**PF3D7_1345300 – Uncharacterized protein, Plasmodium falciparum**

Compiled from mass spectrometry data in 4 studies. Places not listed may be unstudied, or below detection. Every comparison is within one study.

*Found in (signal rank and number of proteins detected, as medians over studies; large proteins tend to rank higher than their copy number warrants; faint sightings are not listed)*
cultured cells  rank 850 of 4100 (1 study)
stage V gametocytes  rank 1000 of 2300 (1 study)
gametocytes  rank 1900 of 4300 (1 study)
asexual blood stage (Plasmodium falciparum with Homo sapiens)  rank 3800 of 5900 (1 study)

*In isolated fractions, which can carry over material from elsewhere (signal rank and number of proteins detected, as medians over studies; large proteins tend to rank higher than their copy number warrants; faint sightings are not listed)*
gametocytes, 35-45% sucrose fraction  rank 100 of 1700 (1 study)
gametocytes, 45-60% sucrose fraction  rank 120 of 1700 (1 study)
gametocytes, 25-35% sucrose fraction  rank 370 of 1600 (1 study)

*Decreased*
Plasmodium falciparum gametocytes in cultured human red blood cells; GD1 knockout vs wild type, day 5: 2.2× (n=5)